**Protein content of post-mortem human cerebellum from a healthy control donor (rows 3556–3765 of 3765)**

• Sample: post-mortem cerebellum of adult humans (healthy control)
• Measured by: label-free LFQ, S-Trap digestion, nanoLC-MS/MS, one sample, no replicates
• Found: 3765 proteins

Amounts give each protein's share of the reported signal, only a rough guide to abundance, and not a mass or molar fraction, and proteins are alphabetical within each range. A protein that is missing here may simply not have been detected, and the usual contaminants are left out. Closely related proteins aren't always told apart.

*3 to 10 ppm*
gene,name
AASDHPPT,L-aminoadipate-semialdehyde dehydrogenase-phosphopantetheinyl transferase
AGPAT1,1-acyl-sn-glycerol-3-phosphate acyltransferase alpha
ARID4B,AT-rich interactive domain-containing protein 4B
AZGP1,Zinc-alpha-2-glycoprotein
BST2,Bone marrow stromal antigen 2
CNR1,Cannabinoid receptor 1
CSNK1G3/CSNK1G2,Casein kinase I isoform gamma-3
DGKH/DGKD,Diacylglycerol kinase eta
DHODH,"Dihydroorotate dehydrogenase (quinone), mitochondrial"
EHBP1,EH domain-binding protein 1
EML4,Echinoderm microtubule-associated protein-like 4
EPB41L5,Band 4.1-like protein 5
FNBP1L,Formin-binding protein 1-like
FOCAD,Focadhesin
GTF2F1,General transcription factor IIF subunit 1
HARS2,"Histidine--tRNA ligase, mitochondrial"
HLCS,Biotin--protein ligase
ITPR2,"Inositol 1,4,5-trisphosphate-gated calcium channel ITPR2"
LRRC20,Leucine-rich repeat-containing protein 20
LTN1,E3 ubiquitin-protein ligase listerin
MFAP1,Microfibrillar-associated protein 1
MRPL28,Large ribosomal subunit protein bL28m
MRPS26,Small ribosomal subunit protein mS26
MRTFB,Myocardin-related transcription factor B
MYO1E,Unconventional myosin-Ie
NACAD,NAC-alpha domain-containing protein 1
OSBPL6,Oxysterol-binding protein-related protein 6
PDLIM1,PDZ and LIM domain protein 1
PFKFB2,"6-phosphofructo-2-kinase/fructose-2,6-bisphosphatase 2"
PHF6,PHD finger protein 6
PHYKPL,5-phosphohydroxy-L-lysine phospho-lyase
PRKAB2,5'-AMP-activated protein kinase subunit beta-2
RBBP7,Histone-binding protein RBBP7
RCAN1,Calcipressin-1
RICTOR,Rapamycin-insensitive companion of mTOR
RUFY1,RUN and FYVE domain-containing protein 1
SALL2/SALL3/SALL1,Sal-like protein 2
SERAC1,Protein SERAC1
SGSM1,Small G protein signaling modulator 1
SLC25A27,Mitochondrial uncoupling protein 4
SNX18,Sorting nexin-18
STMN3,Stathmin-3
TAPBP,Tapasin
TMEM132A,Transmembrane protein 132A
TMEM132E,Transmembrane protein 132E
UAP1L1,UDP-N-acetylhexosamine pyrophosphorylase-like protein 1
UFSP2,Ufm1-specific protease 2
VPS36,Vacuolar protein-sorting-associated protein 36
VWA5A,von Willebrand factor A domain-containing protein 5A

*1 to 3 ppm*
gene_name,protein_name
ABCB1,ATP-dependent translocase ABCB1
ACAP2,"Arf-GAP with coiled-coil, ANK repeat and PH domain-containing protein 2"
ADAM17,Disintegrin and metalloproteinase domain-containing protein 17
ADCY9,Adenylate cyclase type 9
AK5,Adenylate kinase isoenzyme 5
AKAP10,"A-kinase anchor protein 10, mitochondrial"
ALDH1A2,Retinal dehydrogenase 2
ANKRD29,Ankyrin repeat domain-containing protein 29
APC,Adenomatous polyposis coli protein
ARHGAP23,Rho GTPase-activating protein 23
ARHGEF17,Rho guanine nucleotide exchange factor 17
ARIH2,E3 ubiquitin-protein ligase ARIH2
ARRB2,Beta-arrestin-2
ATG13,Autophagy-related protein 13
C12orf57,Protein C10
C6orf120,UPF0669 protein C6orf120
CAMLG,Guided entry of tail-anchored proteins factor CAMLG
CAPN7,Calpain-7
CASP3,Caspase-3
CDKN2AIP,CDKN2A-interacting protein
CFAP36,Cilia- and flagella-associated protein 36
CFH,Complement factor H
CLIC1,Chloride intracellular channel protein 1
COG4,Conserved oligomeric Golgi complex subunit 4
COL24A1,Collagen alpha-1(XXIV) chain
CPNE5,Copine-5
CPQ,Carboxypeptidase Q
CREBBP/EP300,CREB-binding protein
CYP4X1,Cytochrome P450 4X1
DCUN1D3,DCN1-like protein 3
DENND5B,DENN domain-containing protein 5B
DHX16,Pre-mRNA-splicing factor ATP-dependent RNA helicase DHX16
DLGAP2,Disks large-associated protein 2
DNASE2,Deoxyribonuclease-2-alpha
DPP10,Inactive dipeptidyl peptidase 10
DPP9,Dipeptidyl peptidase 9
DRG2,Developmentally-regulated GTP-binding protein 2
ECPAS,Proteasome adapter and scaffold protein ECM29
EDIL3,EGF-like repeat and discoidin I-like domain-containing protein 3
EIF4EBP2,Eukaryotic translation initiation factor 4E-binding protein 2
EVI5L,EVI5-like protein
FBXO21,F-box only protein 21
FBXO41,F-box only protein 41
FERRY3,Ferry endosomal RAB5 effector complex subunit 3
FKBP5,Peptidyl-prolyl cis-trans isomerase FKBP5
FMR1,Fragile X messenger ribonucleoprotein 1
FOLR2/FOLR3,Folate receptor beta
GAB1,GRB2-associated-binding protein 1
GMPR,GMP reductase 1
GOLGB1,Golgin subfamily B member 1
GOLM1,Golgi membrane protein 1
GOPC,Golgi-associated PDZ and coiled-coil motif-containing protein
GUSB,Beta-glucuronidase
HCCS,Holocytochrome c-type synthase
HCN2,Potassium/sodium hyperpolarization-activated cyclic nucleotide-gated channel 2
IDE,Insulin-degrading enzyme
IFI16,Gamma-interferon-inducible protein 16
IGF1R,Insulin-like growth factor 1 receptor
INF2,Inverted formin-2
INSR,Insulin receptor
ITGA1,Integrin alpha-1
ITPA,Inosine triphosphate pyrophosphatase
JAM3,Junctional adhesion molecule C
KDM2B,Lysine-specific demethylase 2B
KIF4A,Chromosome-associated kinesin KIF4A
KLK6,Kallikrein-6
KPNA5,Importin subunit alpha-6
LGALS8,Galectin-8
LRRC7,Leucine-rich repeat-containing protein 7
MACROD2,ADP-ribose glycohydrolase MACROD2
MAEA,E3 ubiquitin-protein transferase MAEA
MAP4K3,Mitogen-activated protein kinase kinase kinase kinase 3
MRPL46,Large ribosomal subunit protein mL46
MTCL1,Microtubule cross-linking factor 1
MYO1B,Unconventional myosin-Ib
NAPEPLD,N-acyl-phosphatidylethanolamine-hydrolyzing phospholipase D
NAT14,Probable N-acetyltransferase 14
NDEL1,Nuclear distribution protein nudE-like 1
NDUFAF7,"Protein arginine methyltransferase NDUFAF7, mitochondrial"
NFIC,Nuclear factor 1 C-type
NGEF,Ephexin-1
NOC2L,Nucleolar complex protein 2 homolog
NSD3,Histone-lysine N-methyltransferase NSD3
NT5C3A,Cytosolic 5'-nucleotidase 3A
NTPCR,Cancer-related nucleoside-triphosphatase
NUAK1,NUAK family SNF1-like kinase 1
OGFR,Opioid growth factor receptor
OLFM2,Noelin-2
PACSIN3,Protein kinase C and casein kinase substrate in neurons protein 3
PALM2AKAP2,PALM2-AKAP2 fusion protein
PCDH10,Protocadherin-10
PEX11B,Peroxisomal membrane protein 11B
PHAF1,Phagosome assembly factor 1
PPP1R3F,Protein phosphatase 1 regulatory subunit 3F
PREX2,"Phosphatidylinositol 3,4,5-trisphosphate-dependent Rac exchanger 2 protein"
PSMB8,Proteasome subunit beta type-8
PTPN9,Tyrosine-protein phosphatase non-receptor type 9
PXN,Paxillin
RAB5A,Ras-related protein Rab-5A
RAD50,DNA repair protein RAD50
RASA4/RASA4B,Ras GTPase-activating protein 4
RASAL2,Ras GTPase-activating protein nGAP
RBM12B,RNA-binding protein 12B
RGS20/RGS19,Regulator of G-protein signaling 20
RIF1,Telomere-associated protein RIF1
RNF214,RING finger protein 214
ROBO2,Roundabout homolog 2
RTN4RL2,Reticulon-4 receptor-like 2
SEC16A,Protein transport protein Sec16A
SERPINH1,Serpin H1
SH3KBP1,SH3 domain-containing kinase-binding protein 1
SLC13A3,Na(+)/dicarboxylate cotransporter 3
SLC15A2,Solute carrier family 15 member 2
SLC22A23,Solute carrier family 22 member 23
SMCR8,Guanine nucleotide exchange protein SMCR8
SMPDL3B,Acid sphingomyelinase-like phosphodiesterase 3b
SNTB2,Beta-2-syntrophin
SPAST,Spastin
SPG21,Maspardin
SQSTM1,Sequestosome-1
STAT2,Signal transducer and activator of transcription 2
STX17,Syntaxin-17
SYT11,Synaptotagmin-11
TANC2,Protein TANC2
TRIM47,E3 ubiquitin-protein ligase TRIM47
TSC1,Hamartin
TSPAN7,Tetraspanin-7
UBE2E3,Ubiquitin-conjugating enzyme E2 E3
UGDH,UDP-glucose 6-dehydrogenase
UNC119B,Protein unc-119 homolog B
UNG,Uracil-DNA glycosylase
USP54,Ubiquitin carboxyl-terminal hydrolase 54
UVRAG,UV radiation resistance-associated gene protein
WARS2,"Tryptophan--tRNA ligase, mitochondrial"
WASH6P/WASH3P/WASH2P/…,WAS protein family homolog 6
WDR81,WD repeat-containing protein 81
XAB2,Pre-mRNA-splicing factor SYF1
ZC3H15,Zinc finger CCCH domain-containing protein 15
ZNF326,DBIRD complex subunit ZNF326
ZNF638,Zinc finger protein 638
ZPR1,Zinc finger protein ZPR1

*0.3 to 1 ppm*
symbol,protein
ANKS1B,Ankyrin repeat and sterile alpha motif domain-containing protein 1B
ARB2A,Cotranscriptional regulator ARB2A
ASH2L,Set1/Ash2 histone methyltransferase complex subunit ASH2
BORCS6,BLOC-1-related complex subunit 6
DMWD,Dystrophia myotonica WD repeat-containing protein
FBXO6,F-box only protein 6
GIGYF2,GRB10-interacting GYF protein 2
IGLL5/IGLC1,Immunoglobulin lambda-like polypeptide 5
KMT2A,Histone-lysine N-methyltransferase 2A
LMTK3,Serine/threonine-protein kinase LMTK3
MT1E,Metallothionein-1E
NRDC,Nardilysin
RIMS3,Regulating synaptic membrane exocytosis protein 3
SLC16A7,Monocarboxylate transporter 2
TCOF1,Treacle protein
TRAPPC2L,Trafficking protein particle complex subunit 2-like protein
TUBB6,Tubulin beta-6 chain

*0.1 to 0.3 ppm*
gene_name,protein_name
DNMT1,DNA (cytosine-5)-methyltransferase 1
TSPAN9,Tetraspanin-9
TUB,Tubby protein homolog